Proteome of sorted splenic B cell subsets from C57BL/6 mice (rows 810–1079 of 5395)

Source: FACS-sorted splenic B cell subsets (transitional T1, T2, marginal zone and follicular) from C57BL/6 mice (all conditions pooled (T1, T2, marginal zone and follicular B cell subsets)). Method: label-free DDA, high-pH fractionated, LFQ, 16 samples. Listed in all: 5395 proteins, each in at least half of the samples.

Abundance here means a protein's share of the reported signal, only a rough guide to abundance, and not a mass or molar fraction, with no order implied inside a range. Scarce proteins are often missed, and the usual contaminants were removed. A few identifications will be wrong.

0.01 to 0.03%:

| gene name | name |
| --- | --- |
| Aars1 | Alanine--tRNA ligase, cytoplasmic |
| Acaa1a/Acaa1b | 3-ketoacyl-CoA thiolase A, peroxisomal |
| Acad9 | Complex I assembly factor ACAD9, mitochondrial |
| Acads | Short-chain specific acyl-CoA dehydrogenase, mitochondrial |
| Acadvl | Very long-chain specific acyl-CoA dehydrogenase, mitochondrial |
| Acot9/Acot10 | Acyl-coenzyme A thioesterase 9, mitochondrial |
| Actr1a | Alpha-centractin |
| Adprh | ADP-ribosylhydrolase ARH1 |
| Ahnak | AHNAK nucleoprotein |
| Ahsa1 | Activator of 90 kDa heat shock protein ATPase homolog 1 |
| Akr1a1 | Aldo-keto reductase family 1 member A1 |
| Ankfy1 | Rabankyrin-5 |
| Ap1g1 | AP-1 complex subunit gamma-1 |
| Ap2b1 | AP-2 complex subunit beta |
| Arap1 | Arf-GAP with Rho-GAP domain, ANK repeat and PH domain-containing protein 1 |
| Arhgap30 | Rho GTPase-activating protein 30 |
| Arhgef6 | Rho guanine nucleotide exchange factor 6 |
| Atp1a1 | Sodium/potassium-transporting ATPase subunit alpha-1 |
| Atp5mf | ATP synthase F(0) complex subunit f, mitochondrial |
| Atp5mg | ATP synthase F(0) complex subunit g, mitochondrial |
| Atp6v1b2 | V-type proton ATPase subunit B, brain isoform |
| Atrx | Transcriptional regulator ATRX |
| Baz2b | Bromodomain adjacent to zinc finger domain protein 2B |
| Bclaf1 | Bcl-2-associated transcription factor 1 |
| Bin2 | Bridging integrator 2 |
| Brd4 | Bromodomain-containing protein 4 |
| C2cd2l | Phospholipid transfer protein C2CD2L |
| Cacybp | Calcyclin-binding protein |
| Calu | Calumenin |
| Camk2d | Calcium/calmodulin-dependent protein kinase type II subunit delta |
| Casp1 | Caspase-1 |
| Cast | Calpastatin |
| Cbr1 | Carbonyl reductase [NADPH] 1 |
| Cbx5 | Chromobox protein homolog 5 |
| Cd2ap | CD2-associated protein |
| Cdv3 | Protein CDV3 |
| Cherp | Calcium homeostasis endoplasmic reticulum protein |
| Chordc1 | Cysteine and histidine-rich domain-containing protein 1 |
| Chtop | Chromatin target of PRMT1 protein |
| Clint1 | Clathrin interactor 1 |
| Cmpk2 | UMP-CMP kinase 2, mitochondrial |
| Cmtr1 | Cap-specific mRNA (nucleoside-2'-O-)-methyltransferase 1 |
| Cnbp | CCHC-type zinc finger nucleic acid binding protein |
| Cndp2 | Cytosolic non-specific dipeptidase |
| Copg1 | Coatomer subunit gamma-1 |
| Copg2 | Coatomer subunit gamma-2 |
| Cops4 | COP9 signalosome complex subunit 4 |
| Coro1c | Coronin-1C |
| Cpsf2 | Cleavage and polyadenylation specificity factor subunit 2 |
| Cpsf3 | Cleavage and polyadenylation specificity factor subunit 3 |
| Cpt1a | Carnitine O-palmitoyltransferase 1, liver isoform |
| Csnk2a1 | Casein kinase II subunit alpha |
| Csrp1 | Cysteine and glycine-rich protein 1 |
| Ctcf | Transcriptional repressor CTCF |
| Ctnnbl1 | Beta-catenin-like protein 1 |
| Ctps2 | CTP synthase 2 |
| Dctn1 | Dynactin subunit 1 |
| Dctn2 | Dynactin subunit 2 |
| Ddt | D-dopachrome decarboxylase |
| Ddx19a | ATP-dependent RNA helicase DDX19A |
| Ddx23 | Probable ATP-dependent RNA helicase DDX23 |
| Ddx42 | ATP-dependent RNA helicase DDX42 |
| Ddx47 | Probable ATP-dependent RNA helicase DDX47 |
| Dffa | DNA fragmentation factor subunit alpha |
| Diaph1 | Protein diaphanous homolog 1 |
| Dnaja2 | DnaJ homolog subfamily A member 2 |
| Dnajb11 | DnaJ homolog subfamily B member 11 |
| Dnajc7 | DnaJ homolog subfamily C member 7 |
| Dnm1l | Dynamin-1-like protein |
| Dnpep | Aspartyl aminopeptidase |
| Dock10 | Dedicator of cytokinesis protein 10 |
| Dock11 | Dedicator of cytokinesis protein 11 |
| Dsp | Desmoplakin |
| Edc4 | Enhancer of mRNA-decapping protein 4 |
| Eefsec | Selenocysteine-specific elongation factor |
| Ehd4 | EH domain-containing protein 4 |
| Eif3d | Eukaryotic translation initiation factor 3 subunit D |
| Eif3e | Eukaryotic translation initiation factor 3 subunit E |
| Eif3g | Eukaryotic translation initiation factor 3 subunit G |
| Eif3h | Eukaryotic translation initiation factor 3 subunit H |
| Eif3i | Eukaryotic translation initiation factor 3 subunit I |
| Eif3m | Eukaryotic translation initiation factor 3 subunit M |
| Eif4b | Eukaryotic translation initiation factor 4B |
| Eif4h | Eukaryotic translation initiation factor 4H |
| Eif5 | Eukaryotic translation initiation factor 5 |
| Eif5b | Eukaryotic translation initiation factor 5B |
| Epb41l2 | Band 4.1-like protein 2 |
| Erap1 | Endoplasmic reticulum aminopeptidase 1 |
| Erh | Enhancer of rudimentary homolog |
| Etf1 | Eukaryotic peptide chain release factor subunit 1 |
| Exosc10 | Exosome complex component 10 |
| Farsa | Phenylalanine--tRNA ligase alpha subunit |
| Fau | Ubiquitin-like FUBI-ribosomal protein eS30 fusion protein |
| Fbll1 | RNA 2'-O-methyltransferase FBLL1 |
| Fkbp15 | FK506-binding protein 15 |
| Gabpa | GA-binding protein alpha chain |
| Gars1 | Glycine--tRNA ligase |
| Gga2 | ADP-ribosylation factor-binding protein GGA2 |
| Gimap8 | GTPase IMAP family member 8 |
| Git2 | ARF GTPase-activating protein GIT2 |
| Glg1 | Golgi apparatus protein 1 |
| Glo1 | Lactoylglutathione lyase |
| Glrx3 | Glutaredoxin-3 |
| Gmfg | Glia maturation factor gamma |
| Gmps | GMP synthase [glutamine-hydrolyzing] |
| Grhpr | Glyoxylate reductase/hydroxypyruvate reductase |
| Gspt1 | Eukaryotic peptide chain release factor GTP-binding subunit ERF3A |
| Gtf2b | Transcription initiation factor IIB |
| Gvin1 | Interferon-induced very large GTPase 1 |
| Heatr1 | HEAT repeat-containing protein 1 |
| Hmgb3 | High mobility group protein B3 |
| Hnrnpdl | Heterogeneous nuclear ribonucleoprotein D-like |
| Hsd17b10 | 3-hydroxyacyl-CoA dehydrogenase type-2 |
| Huwe1 | E3 ubiquitin-protein ligase HUWE1 |
| Hvcn1 | Voltage-gated hydrogen channel 1 |
| Iars2 | Isoleucine--tRNA ligase, mitochondrial |
| Idh3g | Isocitrate dehydrogenase [NAD] subunit gamma 1, mitochondrial |
| Ifi203 | Interferon-activable protein 203 |
| Igkc | Immunoglobulin kappa constant |
| Ik | Protein Red |
| Ikzf1 | DNA-binding protein Ikaros |
| Impdh2 | Inosine-5'-monophosphate dehydrogenase 2 |
| Itpr2 | Inositol 1,4,5-trisphosphate-gated calcium channel ITPR2 |
| Kif5b | Kinesin-1 heavy chain |
| Lars1 | Leucine--tRNA ligase, cytoplasmic |
| Lman2 | Vesicular integral-membrane protein VIP36 |
| Lpxn | Leupaxin |
| Map2k1 | Dual specificity mitogen-activated protein kinase kinase 1 |
| Map4k1 | Mitogen-activated protein kinase kinase kinase kinase 1 |
| Marcks | Myristoylated alanine-rich C-kinase substrate |
| Mars1 | Methionine--tRNA ligase, cytoplasmic |
| Mbnl1 | Muscleblind-like protein 1 |
| Me2 | NAD-dependent malic enzyme, mitochondrial |
| Mki67 | Proliferation marker protein Ki-67 |
| Mlec | Malectin |
| Mob1a | MOB kinase activator 1A |
| Mogs | Mannosyl-oligosaccharide glucosidase |
| Mri1 | Methylthioribose-1-phosphate isomerase |
| Mtdh | Protein LYRIC |
| Myh14 | Myosin-14 |
| Mzb1 | Marginal zone B- and B1-cell-specific protein |
| Naa15 | N-alpha-acetyltransferase 15, NatA auxiliary subunit |
| Nampt | Nicotinamide phosphoribosyltransferase |
| Nans | N-acetylneuraminate-9-phosphate synthase |
| Nap1l4 | Nucleosome assembly protein 1-like 4 |
| Napa | Alpha-soluble NSF attachment protein |
| Nars1 | Asparagine--tRNA ligase, cytoplasmic |
| Ncf2 | Neutrophil cytosol factor 2 |
| Ncf4 | Neutrophil cytosol factor 4 |
| Ndufa10 | NADH dehydrogenase [ubiquinone] 1 alpha subcomplex subunit 10, mitochondrial |
| Ndufa8 | NADH dehydrogenase [ubiquinone] 1 alpha subcomplex subunit 8 |
| Ndufa9 | NADH dehydrogenase [ubiquinone] 1 alpha subcomplex subunit 9, mitochondrial |
| Ndufs2 | NADH dehydrogenase [ubiquinone] iron-sulfur protein 2, mitochondrial |
| Ndufs3 | NADH dehydrogenase [ubiquinone] iron-sulfur protein 3, mitochondrial |
| Ndufv1 | NADH dehydrogenase [ubiquinone] flavoprotein 1, mitochondrial |
| Nfkb1 | Nuclear factor NF-kappa-B p105 subunit |
| Nfkb2 | Nuclear factor NF-kappa-B p100 subunit |
| Nherf1 | Na(+)/H(+) exchange regulatory cofactor NHE-RF1 |
| Nmral1 | NmrA-like family domain-containing protein 1 |
| Nsun2 | RNA cytosine C(5)-methyltransferase NSUN2 |
| Nt5c | 5'(3')-deoxyribonucleotidase, cytosolic type |
| Nudc | Nuclear migration protein nudC |
| Nup153 | Nuclear pore complex protein Nup153 |
| Nup85 | Nuclear pore complex protein Nup85 |
| Nxf1 | Nuclear RNA export factor 1 |
| Oat | Ornithine aminotransferase, mitochondrial |
| Ogt | UDP-N-acetylglucosamine--peptide N-acetylglucosaminyltransferase 110 kDa subunit |
| Opa1 | Dynamin-like GTPase OPA1, mitochondrial |
| Osbpl8 | Oxysterol-binding protein-related protein 8 |
| Parp3 | Protein mono-ADP-ribosyltransferase PARP3 |
| Pdcd10 | Programmed cell death protein 10 |
| Pdcd11 | Protein RRP5 homolog |
| Pfkl | ATP-dependent 6-phosphofructokinase, liver type |
| Pitrm1 | Presequence protease, mitochondrial |
| Plek | Pleckstrin |
| Pnn | Pinin |
| Poldip3 | Polymerase delta-interacting protein 3 |
| Ppm1g | Protein phosphatase 1G |
| Ppp1r12a | Protein phosphatase 1 regulatory subunit 12A |
| Ppp1r18 | Phostensin |
| Ppp1r7 | Protein phosphatase 1 regulatory subunit 7 |
| Ppp2r2a | Serine/threonine-protein phosphatase 2A 55 kDa regulatory subunit B alpha isoform |
| Ppp3ca | Protein phosphatase 3 catalytic subunit alpha |
| Ppp6r1 | Serine/threonine-protein phosphatase 6 regulatory subunit 1 |
| Prdx4 | Peroxiredoxin-4 |
| Prkacb | cAMP-dependent protein kinase catalytic subunit beta |
| Prkcd | Protein kinase C delta type |
| Prkcsh | Glucosidase 2 subunit beta |
| Prkd2 | Serine/threonine-protein kinase D2 |
| Prpf31 | U4/U6 small nuclear ribonucleoprotein Prp31 |
| Prpf4 | U4/U6 small nuclear ribonucleoprotein Prp4 |
| Prpf40a | Pre-mRNA-processing factor 40 homolog A |
| Psmb4 | Proteasome subunit beta type-4 |
| Psmc6 | 26S proteasome regulatory subunit 10B |
| Psmd4 | 26S proteasome non-ATPase regulatory subunit 4 |
| Psmd5 | 26S proteasome non-ATPase regulatory subunit 5 |
| Psmd7 | 26S proteasome non-ATPase regulatory subunit 7 |
| Ptges3 | Prostaglandin E synthase 3 |
| Purb | Transcriptional regulator protein Pur-beta |
| Rab1b | Ras-related protein Rab-1B |
| Rab8a | Ras-related protein Rab-8A |
| Rabep2 | Rab GTPase-binding effector protein 2 |
| Ranbp1 | Ran-specific GTPase-activating protein |
| Ranbp3 | Ran-binding protein 3 |
| Rangap1 | Ran GTPase-activating protein 1 |
| Rasa3 | Ras GTPase-activating protein 3 |
| Rassf2 | Ras association domain-containing protein 2 |
| Rbm8a | RNA-binding protein 8A |
| Rcsd1 | CapZ-interacting protein |
| Rnmt | mRNA cap guanine-N(7) methyltransferase |
| Rpl15 | Large ribosomal subunit protein eL15 |
| Rpl19 | Large ribosomal subunit protein eL19 |
| Rpl29 | Large ribosomal subunit protein eL29 |
| Rpl32 | Large ribosomal subunit protein eL32 |
| Rsl1d1 | Ribosomal L1 domain-containing protein 1 |
| Safb | Scaffold attachment factor B1 |
| Samm50 | Sorting and assembly machinery component 50 homolog |
| Sash3 | SAM and SH3 domain-containing protein 3 |
| Sbds | Ribosome maturation protein SBDS |
| Scfd1 | Sec1 family domain-containing protein 1 |
| Sec22b | Vesicle-trafficking protein SEC22b |
| Sec24c | SEC24 homolog C, COPII coat complex component |
| Selenoh | Selenoprotein H |
| Sgpl1 | Sphingosine-1-phosphate lyase 1 |
| Sltm | SAFB-like transcription modulator |
| Smap2 | Stromal membrane-associated protein 2 |
| Smarcd2 | SWI/SNF-related matrix-associated actin-dependent regulator of chromatin subfamily D member 2 |
| Smarce1 | SWI/SNF-related matrix-associated actin-dependent regulator of chromatin subfamily E member 1 |
| Snrnp40 | U5 small nuclear ribonucleoprotein 40 kDa protein |
| Snrpa1 | U2 small nuclear ribonucleoprotein A' |
| Snrpd1 | Small nuclear ribonucleoprotein Sm D1 |
| Snx12 | Sorting nexin-12 |
| Snx6 | Sorting nexin-6 |
| Sod2 | Superoxide dismutase [Mn], mitochondrial |
| Srp54 | Signal recognition particle subunit SRP54 |
| Srp68 | Signal recognition particle subunit SRP68 |
| Srsf5 | Serine/arginine-rich splicing factor 5 |
| Stat3 | Signal transducer and activator of transcription 3 |
| Strap | Serine-threonine kinase receptor-associated protein |
| Strbp | Spermatid perinuclear RNA-binding protein |
| Strn | Striatin |
| Tars1 | Threonine--tRNA ligase 1, cytoplasmic |
| Tfam | Transcription factor A, mitochondrial |
| Thoc2 | THO complex subunit 2 |
| Thumpd1 | THUMP domain-containing protein 1 |
| Tma7 | Translation machinery-associated protein 7 |
| Tmed10 | Transmembrane emp24 domain-containing protein 10 |
| Tmed9 | Transmembrane emp24 domain-containing protein 9 |
| Tmem43 | Transmembrane protein 43 |
| Tmx3 | Protein disulfide-isomerase TMX3 |
| Tomm70 | Mitochondrial import receptor subunit TOM70 |
| Trap1 | Heat shock protein 75 kDa, mitochondrial |
| Trip12 | E3 ubiquitin-protein ligase TRIP12 |
| Trrap | Transformation/transcription domain-associated protein |
| Txndc5 | Thioredoxin domain-containing protein 5 |
| Txnl1 | Thioredoxin-like protein 1 |
| U2surp | U2 snRNP-associated SURP motif-containing protein |
| Ubr4 | E3 ubiquitin-protein ligase UBR4 |
| Uqcrb | Cytochrome b-c1 complex subunit 7 |
| Uqcrfs1 | Cytochrome b-c1 complex subunit Rieske, mitochondrial |
| Uqcrh | Cytochrome b-c1 complex subunit 6, mitochondrial |
| Usp14 | Ubiquitin carboxyl-terminal hydrolase 14 |
| Usp9x | Ubiquitin carboxyl-terminal hydrolase 9X |
| Vcl | Vinculin |
| Vps52 | Vacuolar protein sorting-associated protein 52 homolog |
| Wars1 | Tryptophan--tRNA ligase, cytoplasmic |
| Was | Actin nucleation-promoting factor WAS |
| Wbp11 | WW domain-binding protein 11 |
| Yars1 | Tyrosine--tRNA ligase, cytoplasmic |
| Znf207 | BUB3-interacting and GLEBS motif-containing protein ZNF207 |